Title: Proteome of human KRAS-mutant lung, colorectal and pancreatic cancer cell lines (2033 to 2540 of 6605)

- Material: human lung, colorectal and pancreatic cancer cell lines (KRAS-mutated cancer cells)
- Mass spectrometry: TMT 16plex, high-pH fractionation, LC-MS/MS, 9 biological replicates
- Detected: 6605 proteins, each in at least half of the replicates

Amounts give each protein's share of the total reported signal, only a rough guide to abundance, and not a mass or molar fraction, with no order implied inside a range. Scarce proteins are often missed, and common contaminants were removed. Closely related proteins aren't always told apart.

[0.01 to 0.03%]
- AAAS, Aladin
- AARS2, Alanine--tRNA ligase, mitochondrial
- ABCB7, Iron-sulfur clusters transporter ABCB7, mitochondrial
- ABCC4, ATP-binding cassette sub-family C member 4
- ABHD14B, Putative protein-lysine deacylase ABHD14B
- ABR, Active breakpoint cluster region-related protein
- ACAA1, 3-ketoacyl-CoA thiolase, peroxisomal
- ACSF2, Medium-chain acyl-CoA ligase ACSF2, mitochondrial
- ACTR10, Actin-related protein 10
- ADAM17, Disintegrin and metalloproteinase domain-containing protein 17
- ADPRS, ADP-ribosylhydrolase ARH3
- AFG2A, ATPase family gene 2 protein homolog A
- AGK, Acylglycerol kinase, mitochondrial
- ALDH4A1, Delta-1-pyrroline-5-carboxylate dehydrogenase, mitochondrial
- ALDOC, Fructose-bisphosphate aldolase C
- ANAPC7, Anaphase-promoting complex subunit 7
- ANKHD1, Ankyrin repeat and KH domain-containing protein 1
- APIP, Methylthioribulose-1-phosphate dehydratase
- APLP2, Amyloid beta precursor like protein 2
- APOO, MICOS complex subunit MIC26
- ARHGEF7, Rho guanine nucleotide exchange factor 7
- ARID1A, AT-rich interactive domain-containing protein 1A
- ARL1, ADP-ribosylation factor-like protein 1
- ARMCX3, Armadillo repeat-containing X-linked protein 3
- ARPC5, Actin-related protein 2/3 complex subunit 5
- ARPC5L, Actin-related protein 2/3 complex subunit 5-like protein
- ASCC2, Activating signal cointegrator 1 complex subunit 2
- ATG16L1, Autophagy-related protein 16-1
- ATG3, Ubiquitin-like-conjugating enzyme ATG3
- ATM, Serine-protein kinase ATM
- ATP6AP1, V-type proton ATPase subunit S1
- ATP6V1D, V-type proton ATPase subunit D
- ATXN2, Ataxin-2
- BAG4, BAG family molecular chaperone regulator 4
- BAG5, BAG family molecular chaperone regulator 5
- BCAT2, Branched-chain-amino-acid aminotransferase, mitochondrial
- BCL2L1, Bcl-2-like protein 1
- BID, BH3-interacting domain death agonist
- BIN3, Bridging integrator 3
- BRK1, Protein BRICK1
- BROX, BRO1 domain-containing protein BROX
- BUD31, Protein BUD31 homolog
- C21orf33, Glutamine amidotransferase-like class 1 domain-containing protein 3B, mitochondrial
- C9orf78, Splicing factor C9orf78
- CAPZA2, F-actin-capping protein subunit alpha-2
- CARM1, Histone-arginine methyltransferase CARM1
- CARS2, Probable cysteine--tRNA ligase, mitochondrial
- CBX1, Chromobox protein homolog 1
- CC2D1B, Coiled-coil and C2 domain-containing protein 1B
- CCDC22, Coiled-coil domain-containing protein 22
- CCDC6, Coiled-coil domain-containing protein 6
- CD47, Leukocyte surface antigen CD47
- CDC27, Cell division cycle protein 27 homolog
- CDK2, Cyclin-dependent kinase 2
- CDK4, Cyclin-dependent kinase 4
- CERT1, Ceramide transfer protein
- CETN2, Centrin-2
- CGAS, Cyclic GMP-AMP synthase
- CHAF1B, Chromatin assembly factor 1 subunit B
- CHD1, Chromodomain-helicase-DNA-binding protein 1
- CHMP1A, Charged multivesicular body protein 1a
- CHP1, Calcineurin B homologous protein 1
- CLNS1A, Methylosome subunit pICln
- CMSS1, Protein CMSS1
- COG4, Conserved oligomeric Golgi complex subunit 4
- COPS3, COP9 signalosome complex subunit 3
- COPS5, COP9 signalosome complex subunit 5
- COPS6, COP9 signalosome complex subunit 6
- COX7A2L, Cytochrome c oxidase subunit 7A2-like, mitochondrial
- CPPED1, Serine/threonine-protein phosphatase CPPED1
- CRTAP, Cartilage-associated protein
- CRYZL1, Quinone oxidoreductase-like protein 1
- CSTB, Cystatin-B
- CTBP2, C-terminal-binding protein 2
- CTSC, Dipeptidyl peptidase 1
- DCAF1, DDB1- and CUL4-associated factor 1
- DCTPP1, dCTP pyrophosphatase 1
- DDRGK1, DDRGK domain-containing protein 1
- DDX20, Probable ATP-dependent RNA helicase DDX20
- DDX54, ATP-dependent RNA helicase DDX54
- DECR2, Peroxisomal 2,4-dienoyl-CoA reductase [(3E)-enoyl-CoA-producing]
- DENND4C, DENN domain-containing protein 4C
- DENR, Density-regulated protein
- DHCR24, Delta(24)-sterol reductase
- DHPS, Deoxyhypusine synthase
- DIMT1, Dimethyladenosine transferase
- DMAP1, DNA methyltransferase 1-associated protein 1
- DNAJA3, DnaJ homolog subfamily A member 3, mitochondrial
- DPH1, 2-(3-amino-3-carboxypropyl)histidine synthase subunit 1
- DUS2, tRNA-dihydrouridine(20) synthase [NAD(P)+]-like
- DYNC1I2, Cytoplasmic dynein 1 intermediate chain 2
- ECI1, Enoyl-CoA delta isomerase 1, mitochondrial
- ECT2, Protein ECT2
- EDC3, Enhancer of mRNA-decapping protein 3
- EEF1E1, Eukaryotic translation elongation factor 1 epsilon-1
- EIF1, Eukaryotic translation initiation factor 1
- EIF2B1, Translation initiation factor eIF2B subunit alpha
- EIF2D, Eukaryotic translation initiation factor 2D
- EIF4A2, Eukaryotic initiation factor 4A-II
- ELOA, Elongin-A
- ENAH, Protein enabled homolog
- ENSEMBL:ENSBTAP00000032840, (Bos taurus) similar to apolipoprotein B, partial
- EP400, E1A-binding protein p400
- ERI1, 3'-5' exoribonuclease 1
- EXOC3, Exocyst complex component 3
- EXOC6B, Exocyst complex component 6B
- EXOSC2, Exosome complex component RRP4
- EXOSC3, Exosome complex component RRP40
- FAHD2A, Oxaloacetate tautomerase FAHD2A, mitochondrial
- FAM107B, Protein FAM107B
- FAM32A, Protein FAM32A
- FARP1, FERM, ARHGEF and pleckstrin domain-containing protein 1
- FAU, Ubiquitin-like FUBI-ribosomal protein eS30 fusion protein
- FERMT1, Fermitin family homolog 1
- FERMT2, Fermitin family homolog 2
- FKBP5, Peptidyl-prolyl cis-trans isomerase FKBP5
- FKBP8, Peptidyl-prolyl cis-trans isomerase FKBP8
- FMR1, Fragile X messenger ribonucleoprotein 1
- FOXK1, Forkhead box protein K1
- FTH1, Ferritin heavy chain
- FYCO1, FYVE and coiled-coil domain-containing protein 1
- GAA, Lysosomal alpha-glucosidase
- GABARAPL2, Gamma-aminobutyric acid receptor-associated protein-like 2
- GALK1, Galactokinase
- GATAD2A, Transcriptional repressor p66-alpha
- GBA1, Lysosomal acid glucosylceramidase
- GCFC2, Intron Large complex component GCFC2
- GINS4, DNA replication complex GINS protein SLD5
- GLTP, Glycolipid transfer protein
- GNA13, Guanine nucleotide-binding protein subunit alpha-13
- GNB2, Guanine nucleotide-binding protein G(I)/G(S)/G(T) subunit beta-2
- GNG5, Guanine nucleotide-binding protein G(I)/G(S)/G(O) subunit gamma-5
- GNL1, Guanine nucleotide-binding protein-like 1
- GOLPH3, Golgi phosphoprotein 3
- GOPC, Golgi-associated PDZ and coiled-coil motif-containing protein
- GORASP2, Golgi reassembly-stacking protein 2
- GPATCH4, G patch domain-containing protein 4
- GPRC5A, Retinoic acid-induced protein 3
- GSN, Gelsolin
- GTPBP1, GTP-binding protein 1
- GTPBP10, GTP-binding protein 10
- H2AC20, Histone H2A type 2-C
- H2AX, Histone H2AX
- HACD3, Very-long-chain (3R)-3-hydroxyacyl-CoA dehydratase 3
- HCCS, Holocytochrome c-type synthase
- HDHD5, Haloacid dehalogenase-like hydrolase domain-containing 5
- HEATR5B, HEAT repeat-containing protein 5B
- HELZ2, 3'-5' exoribonuclease HELZ2
- HLTF, Helicase-like transcription factor
- HMGCS1, Hydroxymethylglutaryl-CoA synthase, cytoplasmic
- HMMR, Hyaluronan mediated motility receptor
- HOOK3, Protein Hook homolog 3
- HPDL, 4-hydroxyphenylpyruvate dioxygenase-like protein
- HSPA14, Heat shock 70 kDa protein 14
- HSPA2, Heat shock-related 70 kDa protein 2
- IFIT5, Interferon-induced protein with tetratricopeptide repeats 5
- IFRD1, Interferon-related developmental regulator 1
- IKBIP, Inhibitor of nuclear factor kappa-B kinase-interacting protein
- IL18, Interleukin-18
- IMPDH1, Inosine-5'-monophosphate dehydrogenase 1
- INTS3, Integrator complex subunit 3
- INTS6, Integrator complex subunit 6
- IPO11, Importin-11
- ISY1, Pre-mRNA-splicing factor ISY1 homolog
- ITPRID2, Protein ITPRID2
- ITSN1, Intersectin-1
- JAK1, Tyrosine-protein kinase JAK1
- KIAA1217, Sickle tail protein homolog
- KIF14, Kinesin-like protein KIF14
- KIF15, Kinesin-like protein KIF15
- KNTC1, Kinetochore-associated protein 1
- LAMC1, Laminin subunit gamma-1
- LAS1L, Ribosomal biogenesis protein LAS1L
- LEMD2, LEM domain-containing protein 2
- LGALS8, Galectin-8
- LIMS1, LIM and senescent cell antigen-like-containing domain protein 1
- LMAN2L, VIP36-like protein
- LNPK, Endoplasmic reticulum junction formation protein lunapark
- LRCH1, Leucine-rich repeat and calponin homology domain-containing protein 1
- LRPAP1, Alpha-2-macroglobulin receptor-associated protein
- LRRFIP2, Leucine-rich repeat flightless-interacting protein 2
- MAP1S, Microtubule-associated protein 1S
- MAP2K1, Dual specificity mitogen-activated protein kinase kinase 1
- MAP2K7, Dual specificity mitogen-activated protein kinase kinase 7
- MAPK14, Mitogen-activated protein kinase 14
- MARCKSL1, MARCKS-related protein
- MBOAT7, Membrane-bound acylglycerophosphatidylinositol O-acyltransferase MBOAT7
- MED12, Mediator of RNA polymerase II transcription subunit 12
- MED4, Mediator of RNA polymerase II transcription subunit 4
- MEMO1, Protein MEMO1
- MET, Hepatocyte growth factor receptor
- METTL3, N(6)-adenosine-methyltransferase catalytic subunit METTL3
- MGLL, Monoglyceride lipase
- MICAL1, [F-actin]-monooxygenase MICAL1
- MIPEP, Mitochondrial intermediate peptidase
- MPI, Mannose-6-phosphate isomerase
- MRPL14, Large ribosomal subunit protein uL14m
- MRPL24, Large ribosomal subunit protein uL24m
- MRPL38, Large ribosomal subunit protein mL38
- MRPS23, Small ribosomal subunit protein mS23
- MRPS25, Small ribosomal subunit protein mS25
- MRPS26, Small ribosomal subunit protein mS26
- MRPS6, Small ribosomal subunit protein bS6m
- MSH3, DNA mismatch repair protein Msh3
- MSI2, RNA-binding protein Musashi homolog 2
- MTPAP, Poly(A) RNA polymerase, mitochondrial
- MVD, Diphosphomevalonate decarboxylase
- MYCBP, c-Myc-binding protein
- MYH14, Myosin-14
- NAA35, N-alpha-acetyltransferase 35, NatC auxiliary subunit
- NCAPD3, Condensin-2 complex subunit D3
- NCK1, SH2/SH3 adapter protein NCK1
- NDC80, Kinetochore protein NDC80 homolog
- NDUFA4, Cytochrome c oxidase subunit NDUFA4
- NDUFAF1, Complex I intermediate-associated protein 30, mitochondrial
- NDUFB6, NADH dehydrogenase [ubiquinone] 1 beta subcomplex subunit 6
- NDUFS8, NADH dehydrogenase [ubiquinone] iron-sulfur protein 8, mitochondrial
- NF1, Neurofibromin
- NFAT5, Nuclear factor of activated T-cells 5
- NFU1, NFU1 iron-sulfur cluster scaffold homolog, mitochondrial
- NIF3L1, NIF3-like protein 1
- NMNAT1, Nicotinamide/nicotinic acid mononucleotide adenylyltransferase 1
- NOL10, Nucleolar protein 10
- NPC2, NPC intracellular cholesterol transporter 2
- NRBP1, Nuclear receptor-binding protein
- NT5DC1, 5'-nucleotidase domain-containing protein 1
- NTMT1, N-terminal Xaa-Pro-Lys N-methyltransferase 1
- NUDT3, Diphosphoinositol polyphosphate phosphohydrolase 1
- ORC2, Origin recognition complex subunit 2
- OSBPL8, Oxysterol-binding protein-related protein 8
- OSTF1, Osteoclast-stimulating factor 1
- PAK1IP1, p21-activated protein kinase-interacting protein 1
- PAPSS1, Bifunctional 3'-phosphoadenosine 5'-phosphosulfate synthase 1
- PCID2, PCI domain-containing protein 2
- PCIF1, mRNA (2'-O-methyladenosine-N(6)-)-methyltransferase
- PDE12, 2',5'-phosphodiesterase 12
- PDIA5, Protein disulfide-isomerase A5
- PEX19, Peroxisomal biogenesis factor 19
- PGP, Glycerol-3-phosphate phosphatase
- PHAX, Phosphorylated adapter RNA export protein
- PHF3, PHD finger protein 3
- PHLDB1, Pleckstrin homology-like domain family B member 1
- PIGT, GPI-anchor transamidase component PIGT
- PIH1D1, PIH1 domain-containing protein 1
- PIK3R4, Phosphoinositide 3-kinase regulatory subunit 4
- PIR, Pirin
- PM20D2, Xaa-Arg dipeptidase
- PNPLA6, Patatin-like phospholipase domain-containing protein 6
- POLE3, DNA polymerase epsilon subunit 3
- POLRMT, DNA-directed RNA polymerase, mitochondrial
- PPIC, Peptidyl-prolyl cis-trans isomerase C
- PPIE, Peptidyl-prolyl cis-trans isomerase E
- PPIG, Peptidyl-prolyl cis-trans isomerase G
- PPIL3, Peptidyl-prolyl cis-trans isomerase-like 3
- PPIL4, Peptidyl-prolyl cis-trans isomerase-like 4
- PPP1CB, Serine/threonine-protein phosphatase PP1-beta catalytic subunit
- PPP1R13L, RelA-associated inhibitor
- PPP4R3A, Serine/threonine-protein phosphatase 4 regulatory subunit 3A
- PRCC, Proline-rich protein PRCC
- PRIM1, DNA primase small subunit
- PRPS1, Ribose-phosphate pyrophosphokinase 1
- PSMB3, Proteasome subunit beta type-3
- PSMG2, Proteasome assembly chaperone 2
- PSPC1, Paraspeckle component 1
- PTER, N-acetyltaurine hydrolase
- PTGR1, Prostaglandin reductase 1
- PYM1, Partner of Y14 and mago
- RAB13, Ras-related protein Rab-13
- RAB21, Ras-related protein Rab-21
- RAB9A, Ras-related protein Rab-9A
- RABL6, Rab-like protein 6
- RAP1A, Ras-related protein Rap-1A
- RAPH1, Ras-associated and pleckstrin homology domains-containing protein 1
- RBBP5, Retinoblastoma-binding protein 5
- RBBP6, E3 ubiquitin-protein ligase RBBP6
- RBM19, Probable RNA-binding protein 19
- RETSAT, All-trans-retinol 13,14-reductase
- REXO4, RNA exonuclease 4
- RIDA, 2-iminobutanoate/2-iminopropanoate deaminase
- RIN1, Ras and Rab interactor 1
- RMDN3, Regulator of microtubule dynamics protein 3
- ROCK1, Rho-associated protein kinase 1
- RP2, Protein XRP2
- RPF2, Ribosome production factor 2 homolog
- RPP30, Ribonuclease P protein subunit p30
- RPS6KA3, Ribosomal protein S6 kinase alpha-3
- RTCA, RNA 3'-terminal phosphate cyclase
- SAP30BP, SAP30-binding protein
- SARS2, Serine--tRNA ligase, mitochondrial
- SBNO1, Protein strawberry notch homolog 1
- SCLY, Selenocysteine lyase
- SCPEP1, Retinoid-inducible serine carboxypeptidase
- SCYL1, N-terminal kinase-like protein
- SDHB, Succinate dehydrogenase [ubiquinone] iron-sulfur subunit, mitochondrial
- SEC24A, Protein transport protein Sec24A
- SEC24D, Protein transport protein Sec24D
- SEH1L, Nucleoporin SEH1
- SEL1L, Protein sel-1 homolog 1
- SF3B4, Splicing factor 3B subunit 4
- SF3B5, Splicing factor 3B subunit 5
- SFXN1, Sideroflexin-1
- SGPL1, Sphingosine-1-phosphate lyase 1
- SH3BP1, SH3 domain-binding protein 1
- SH3GLB1, Endophilin-B1
- SHMT1, Serine hydroxymethyltransferase, cytosolic
- SLC25A1, Tricarboxylate transport protein, mitochondrial
- SLC25A12, Electrogenic aspartate/glutamate antiporter SLC25A12, mitochondrial
- SLC35B2, Adenosine 3'-phospho 5'-phosphosulfate transporter 1
- SLC4A1AP, Kanadaptin
- SLC4A7, Sodium bicarbonate cotransporter 3
- SLMAP, Sarcolemmal membrane-associated protein
- SMARCE1, SWI/SNF-related matrix-associated actin-dependent regulator of chromatin subfamily E member 1
- SMNDC1, Survival of motor neuron-related-splicing factor 30
- SNAP23, Synaptosomal-associated protein 23
- SNRPD1, Small nuclear ribonucleoprotein Sm D1
- SNRPD3, Small nuclear ribonucleoprotein Sm D3
- SNRPE, Small nuclear ribonucleoprotein E
- SNX5, Sorting nexin-5
- SPAG5, Sperm-associated antigen 5
- SPAG7, Sperm-associated antigen 7
- SPATA20, Spermatogenesis-associated protein 20
- SPTLC2, Serine palmitoyltransferase 2
- SRCAP, Helicase SRCAP
- SRFBP1, Serum response factor-binding protein 1
- SRP19, Signal recognition particle 19 kDa protein
- SRSF10, Serine/arginine-rich splicing factor 10
- SSR4, Translocon-associated protein subunit delta
- STAM2, Signal transducing adapter molecule 2
- STIM1, Stromal interaction molecule 1
- STK26, Serine/threonine-protein kinase 26
- STK3, Serine/threonine-protein kinase 3
- STK4, Serine/threonine-protein kinase 4
- STRBP, Spermatid perinuclear RNA-binding protein
- STRN3, Striatin-3
- STRN4, Striatin-4
- STX7, Syntaxin-7
- SUCLG1, Succinate--CoA ligase [ADP/GDP-forming] subunit alpha, mitochondrial
- SUN2, SUN domain-containing protein 2
- TACC3, Transforming acidic coiled-coil-containing protein 3
- TAF6, Transcription initiation factor TFIID subunit 6
- TBC1D2, TBC1 domain family member 2A
- TBL1XR1, F-box-like/WD repeat-containing protein TBL1XR1
- TEX10, Testis-expressed protein 10
- TGFBI, Transforming growth factor-beta-induced protein ig-h3
- THAP11, THAP domain-containing protein 11
- THBS1, Thrombospondin-1
- THUMPD1, THUMP domain-containing protein 1
- THYN1, Thymocyte nuclear protein 1
- TIMM9, Mitochondrial import inner membrane translocase subunit Tim9
- TM9SF4, Transmembrane 9 superfamily member 4
- TMED9, Transmembrane emp24 domain-containing protein 9
- TMEM109, Voltage-gated monoatomic cation channel TMEM109
- TMEM33, Transmembrane protein 33
- TMSB10, Thymosin beta-10
- TOR1A, Torsin-1A
- TP53RK, EKC/KEOPS complex subunit TP53RK
- TPM3, Tropomyosin alpha-3 chain
- TRAPPC4, Trafficking protein particle complex subunit 4
- TRIM21, E3 ubiquitin-protein ligase TRIM21
- TRMT5, tRNA (guanine(37)-N(1))-methyltransferase
- TRRAP, Transformation/transcription domain-associated protein
- TSFM, Elongation factor Ts, mitochondrial
- TUBB4B, Tubulin beta-4B chain
- TXLNG, Gamma-taxilin
- TXNDC9, Thioredoxin domain-containing protein 9
- TXNL1, Thioredoxin-like protein 1
- TXNL4A, Thioredoxin-like protein 4A
- UAP1, UDP-N-acetylhexosamine pyrophosphorylase
- UBE2Q1, Ubiquitin-conjugating enzyme E2 Q1
- UBE2Z, Ubiquitin-conjugating enzyme E2 Z
- UBFD1, Ubiquitin domain-containing protein UBFD1
- UBQLN1, Ubiquilin-1
- UBXN7, UBX domain-containing protein 7
- UCHL1, Ubiquitin carboxyl-terminal hydrolase isozyme L1
- UCHL3, Ubiquitin carboxyl-terminal hydrolase isozyme L3
- UEVLD, Ubiquitin-conjugating enzyme E2 variant 3
- URI1, Unconventional prefoldin RPB5 interactor 1
- UROD, Uroporphyrinogen decarboxylase
- USE1, Vesicle transport protein USE1
- USP34, Ubiquitin carboxyl-terminal hydrolase 34
- VAC14, Protein VAC14 homolog
- VPS28, Vacuolar protein sorting-associated protein 28 homolog
- VPS4A, Vacuolar protein sorting-associated protein 4A
- WARS2, Tryptophan--tRNA ligase, mitochondrial
- WASHC4, WASH complex subunit 4
- WDR33, pre-mRNA 3' end processing protein WDR33
- WIZ, Protein Wiz
- WTAP, Pre-mRNA-splicing regulator WTAP
- XRCC1, DNA repair protein XRCC1
- XRN1, 5'-3' exoribonuclease 1
- YBX1, Y-box-binding protein 1
- YKT6, Synaptobrevin homolog YKT6
- YTHDC2, 3'-5' RNA helicase YTHDC2
- ZRSR2, U2 small nuclear ribonucleoprotein auxiliary factor 35 kDa subunit-related protein 2
- ZZEF1, Zinc finger ZZ-type and EF-hand domain-containing protein 1

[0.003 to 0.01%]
- ACOX1, Peroxisomal acyl-coenzyme A oxidase 1
- AKAP8L, A-kinase anchor protein 8-like
- ALDH3A1, Aldehyde dehydrogenase, dimeric NADP-preferring
- ANKFY1, Rabankyrin-5
- ANKLE2, Ankyrin repeat and LEM domain-containing protein 2
- ARAP1, Arf-GAP with Rho-GAP domain, ANK repeat and PH domain-containing protein 1
- ARF4, ADP-ribosylation factor 4
- ARFGAP3, ADP-ribosylation factor GTPase-activating protein 3
- ARHGDIB, Rho GDP-dissociation inhibitor 2
- ASMTL, Probable bifunctional dTTP/UTP pyrophosphatase/methyltransferase protein
- ATAD3B, ATPase family AAA domain-containing protein 3B
- ATP5MG, ATP synthase F(0) complex subunit g, mitochondrial
- ATRX, Transcriptional regulator ATRX
- BCL2L13, Bcl-2-like protein 13
- BRD4, Bromodomain-containing protein 4
- CCDC137, Coiled-coil domain-containing protein 137
- CCDC93, Coiled-coil domain-containing protein 93
- CHMP4A, Charged multivesicular body protein 4a
- CNOT3, CCR4-NOT transcription complex subunit 3
- CPSF6, Cleavage and polyadenylation specificity factor subunit 6
- CYB5A, Cytochrome b5
- DCTN3, Dynactin subunit 3
- DHRS7, Dehydrogenase/reductase SDR family member 7
- DICER1, Endoribonuclease Dicer
- DOCK9, Dedicator of cytokinesis protein 9
- DOHH, Deoxyhypusine hydroxylase
- DPP7, Dipeptidyl peptidase 2
- EGLN1, Egl nine homolog 1
- EHBP1, EH domain-binding protein 1
- ELOVL1, Very long chain fatty acid elongase 1
- EXOSC8, Exosome complex component RRP43
- FAM114A1, Protein NOXP20
- FAM177A1, Protein FAM177A1
- FECH, Ferrochelatase, mitochondrial
- FNTB, Protein farnesyltransferase subunit beta
- FRG1, Protein FRG1
- GADD45GIP1, Large ribosomal subunit protein mL64
- GET4, Golgi to ER traffic protein 4 homolog
- GMDS, GDP-mannose 4,6 dehydratase
- GMPPB, Mannose-1-phosphate guanylyltransferase catalytic subunit beta
- GMPR2, GMP reductase 2
- GNB1, Guanine nucleotide-binding protein G(I)/G(S)/G(T) subunit beta-1
- GOLIM4, Golgi integral membrane protein 4
- H6PD, GDH/6PGL endoplasmic bifunctional protein
- HDAC6, Protein deacetylase HDAC6
- HEBP1, Heme-binding protein 1
- HEBP2, Heme-binding protein 2
- HTATSF1, 17S U2 SnRNP complex component HTATSF1
- IGF2BP1, Insulin-like growth factor 2 mRNA-binding protein 1
- IKBKG, NF-kappa-B essential modulator
- JPT2, Jupiter microtubule associated homolog 2
- KGD4, Alpha-ketoglutarate dehydrogenase component 4
- KIF2A, Kinesin-like protein KIF2A
- KIFC1, Kinesin-like protein KIFC1
- KRI1, Protein KRI1 homolog
- LRSAM1, E3 ubiquitin-protein ligase LRSAM1
- LSR, Lipolysis-stimulated lipoprotein receptor
- MAN1B1, Endoplasmic reticulum mannosyl-oligosaccharide 1,2-alpha-mannosidase
- MAN2A1, Alpha-mannosidase 2
- MB21D2, Nucleotidyltransferase MB21D2
- MRPS35, Small ribosomal subunit protein mS35
- NCBP3, Nuclear cap-binding protein subunit 3
- NDUFB10, NADH dehydrogenase [ubiquinone] 1 beta subcomplex subunit 10
- NFYA, Nuclear transcription factor Y subunit alpha
- NIPSNAP3A, Protein NipSnap homolog 3A
- NOL9, Polynucleotide 5'-hydroxyl-kinase NOL9
- NOM1, Nucleolar MIF4G domain-containing protein 1
- NUMB, Protein numb homolog
- OSGEP, tRNA N6-adenosine threonylcarbamoyltransferase
- PAIP1, Polyadenylate-binding protein-interacting protein 1
- PALM2AKAP2, PALM2-AKAP2 fusion protein
- PDLIM7, PDZ and LIM domain protein 7
- PIP4K2C, Phosphatidylinositol 5-phosphate 4-kinase type-2 gamma
- POFUT2, GDP-fucose protein O-fucosyltransferase 2
- PPP2CA, Serine/threonine-protein phosphatase 2A catalytic subunit alpha isoform
- PPP2R2A, Serine/threonine-protein phosphatase 2A 55 kDa regulatory subunit B alpha isoform
- PRIM2, DNA primase large subunit
- PRKCD, Protein kinase C delta type
- PSMD9, 26S proteasome non-ATPase regulatory subunit 9
- PTMS, Parathymosin
- PTRHD1, Putative peptidyl-tRNA hydrolase PTRHD1
- PYCR1, Pyrroline-5-carboxylate reductase 1, mitochondrial
- PYCR2, Pyrroline-5-carboxylate reductase 2
- RAB11FIP1, Rab11 family-interacting protein 1
- RAB23, Ras-related protein Rab-23
- RAB6A, Ras-related protein Rab-6A
- REEP3, Receptor expression-enhancing protein 3
- RIOX2, Ribosomal oxygenase 2
- RMDN2, Regulator of microtubule dynamics protein 2
- SAMD9, Sterile alpha motif domain-containing protein 9
- SEPTIN11, Septin-11
- SFXN3, Sideroflexin-3
- SHCBP1, SHC SH2 domain-binding protein 1
- SNX12, Sorting nexin-12
- SPDL1, Protein Spindly
- SRSF4, Serine/arginine-rich splicing factor 4
- STAU2, Double-stranded RNA-binding protein Staufen homolog 2
- STING1, Stimulator of interferon genes protein
- SUMO1, Small ubiquitin-related modifier 1
- TAOK3, Serine/threonine-protein kinase TAO3
- TCEAL4, Transcription elongation factor A protein-like 4
- TEX264, Testis-expressed protein 264
- TOLLIP, Toll-interacting protein
- TPRKB, EKC/KEOPS complex subunit TPRKB
- TRAPPC8, Trafficking protein particle complex subunit 8
- TRMT11, tRNA (guanine(10)-N(2))-methyltransferase TRMT11
- TRMT6, tRNA (adenine(58)-N(1))-methyltransferase non-catalytic subunit TRM6
- TTC27, Tetratricopeptide repeat protein 27
- TUBB3, Tubulin beta-3 chain
- WDR48, WD repeat-containing protein 48
- ZFYVE16, Zinc finger FYVE domain-containing protein 16
- ZNG1A, Zinc-regulated GTPase metalloprotein activator 1A
- ZWILCH, Protein zwilch homolog